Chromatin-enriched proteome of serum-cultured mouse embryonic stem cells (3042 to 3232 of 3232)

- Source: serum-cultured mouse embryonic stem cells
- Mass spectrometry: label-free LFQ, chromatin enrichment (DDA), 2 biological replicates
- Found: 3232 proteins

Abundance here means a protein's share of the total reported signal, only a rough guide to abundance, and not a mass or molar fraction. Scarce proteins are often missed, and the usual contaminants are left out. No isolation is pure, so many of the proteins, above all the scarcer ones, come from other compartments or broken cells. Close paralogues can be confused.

L3mbtl3: 3 ppm; 2410004B18Rik: 3 ppm; Aacs: 3 ppm; Bola1: 3 ppm; Kif3a: 3 ppm; N4bp3: 3 ppm; Zfp407: 3 ppm; Cep72: 3 ppm; Cyp51a1: 3 ppm; Pphln1-ps1: 3 ppm; Tulp3: 3 ppm; Bcar1: 2.9 ppm; Jade2: 2.9 ppm; Xiap: 2.9 ppm; Gigyf2: 2.9 ppm; Exoc2: 2.9 ppm; Cnot11: 2.9 ppm; Aldh18a1: 2.9 ppm; Cbl: 2.9 ppm; Pip4k2b: 2.9 ppm; Ythdf2: 2.9 ppm; Siva1: 2.8 ppm; Rps6kb1: 2.8 ppm.
Rpn2: 2.8 ppm; Capn2: 2.8 ppm; Sec23b: 2.8 ppm; Brsk2: 2.8 ppm; Ptk2: 2.8 ppm; Ddah1: 2.8 ppm; Nr2c2: 2.8 ppm; Hif1a: 2.8 ppm; Myo18a: 2.8 ppm; Zfp41: 2.8 ppm; Brip1: 2.7 ppm; Ccnb2: 2.7 ppm; Anxa5: 2.7 ppm; Wasf2: 2.7 ppm; Cyria: 2.7 ppm; Scyl2: 2.7 ppm; Nme1: 2.7 ppm; Haus6: 2.7 ppm; Kti12: 2.7 ppm; Adprs: 2.6 ppm; Cnot9: 2.6 ppm; Afg3l2: 2.6 ppm; Ptpn9: 2.6 ppm.
Rabgap1: 2.6 ppm; Znf521: 2.6 ppm; Aldh2: 2.6 ppm; Mapkapk3: 2.6 ppm; Ammecr1l: 2.6 ppm; Tpd52: 2.6 ppm; Pou2f3: 2.6 ppm; Ap3b1: 2.6 ppm; Add1: 2.6 ppm; Slbp: 2.5 ppm; Aimp1: 2.5 ppm; Nudt9: 2.5 ppm; Zbtb43: 2.5 ppm; Abcf1: 2.5 ppm; Psmb5: 2.5 ppm; Cep192: 2.5 ppm; Rasa1: 2.5 ppm; Ptpn14: 2.5 ppm; Spast: 2.5 ppm; Etfa: 2.5 ppm; Mycbp2: 2.5 ppm; Rnf8: 2.4 ppm; Trio: 2.4 ppm.
Bcorl1: 2.4 ppm; Pfkp: 2.4 ppm; Akt2: 2.4 ppm; Grcc10: 2.4 ppm; Psma2: 2.4 ppm; Ubp1: 2.4 ppm; Tomm70: 2.4 ppm; Ppp6c: 2.4 ppm; Prkx: 2.4 ppm; Rab3gap1: 2.4 ppm; Skp2: 2.3 ppm; Zc3h3: 2.3 ppm; Zc3hav1l: 2.3 ppm; Snx27: 2.3 ppm; Capns1: 2.3 ppm; Cux1: 2.3 ppm; Tle1: 2.3 ppm; Mkln1: 2.3 ppm; Znf740: 2.2 ppm; Srp54: 2.2 ppm; Tfpt: 2.2 ppm; Efl1: 2.2 ppm; Sec63: 2.2 ppm.
Bcl9l: 2.2 ppm; Map1lc3a: 2.2 ppm; Copg2: 2.2 ppm; Hdac6: 2.2 ppm; Rbm47: 2.2 ppm; Rps6ka4: 2.2 ppm; Brpf3: 2.2 ppm; Coro1b: 2.1 ppm; Supt3: 2.1 ppm; Rptor: 2.1 ppm; Dnm1l: 2.1 ppm; Ubap2l: 2.1 ppm; Pnma5: 2.1 ppm; Shoc2: 2.1 ppm; Rimoc1: 2.1 ppm; Sulf1: 2 ppm; Krcc1: 2 ppm; Tdh: 2 ppm; Pals2: 2 ppm; Ddt: 2 ppm; Donson: 1.9 ppm; Hspa2: 1.9 ppm; Pus7l: 1.9 ppm.
Sox13: 1.9 ppm; Nckap1: 1.9 ppm; 2200002D01Rik: 1.9 ppm; Ubac2: 1.9 ppm; Akr1b7: 1.8 ppm; Sar1b: 1.8 ppm; Zfp141: 1.8 ppm; Zbtb40: 1.8 ppm; Tjp3: 1.8 ppm; Snx12: 1.8 ppm; 1810030O07Rik: 1.8 ppm; Uap1l1: 1.8 ppm; Zfp715: 1.8 ppm; Atl2: 1.7 ppm; Arl6ip5: 1.7 ppm; Ufl1: 1.7 ppm; Stt3b: 1.7 ppm; Blvra: 1.7 ppm; Angel2: 1.7 ppm; Phb1: 1.7 ppm; Aasdhppt: 1.7 ppm; Mical1: 1.7 ppm; Rabggta: 1.7 ppm.
Map4k5: 1.7 ppm; Serf2/Serf1: 1.6 ppm; Chmp5: 1.6 ppm; Znf146: 1.5 ppm; Got2: 1.5 ppm; Colgalt1: 1.5 ppm; Rfx7: 1.5 ppm; Ciao1: 1.5 ppm; Rmi2: 1.5 ppm; Gm49359: 1.5 ppm; Ccnd1: 1.4 ppm; Zkscan4: 1.4 ppm; Mlec: 1.4 ppm; Adpgk: 1.3 ppm; Depdc7: 1.3 ppm; Chmp2b: 1.3 ppm; Vdac2: 1.3 ppm; Hsf2: 1.3 ppm; Usp10: 1.3 ppm; Nqo1: 1.3 ppm; Igf2bp2: 1.2 ppm; Mpnd: 1.2 ppm; Hus1: 1.2 ppm.
Gca: 1.2 ppm; Rock2: 1.2 ppm; Clk4: 1.1 ppm; Uspl1: 1.1 ppm; Amt: 1.1 ppm; Wwp2: 1.1 ppm; Acot9/Acot10: 1.1 ppm; Calu: 0.95 ppm; Rnf4: 0.95 ppm; Peg10: 0.9 ppm; Zcrb1: 0.84 ppm; Zscan12: 0.82 ppm; Pcgf5: 0.81 ppm; Ehd4: 0.71 ppm; Enc1: 0.63 ppm; Myof: 0.61 ppm; E4f1: 0.57 ppm; Map7d2: 0.52 ppm; Cep41: 0.51 ppm; Mycn: 0.49 ppm; Ech1: 0.48 ppm; Rmnd5a: 0.48 ppm; Smtnl1: 0.46 ppm.
Pck2: 0.4 ppm; Tchp: 0.4 ppm; Gli2: 0.39 ppm; Zmat5: 0.37 ppm; Upf3a: 0.36 ppm; Hprt1: 0.17 ppm; Ube2e3: 0.14 ppm.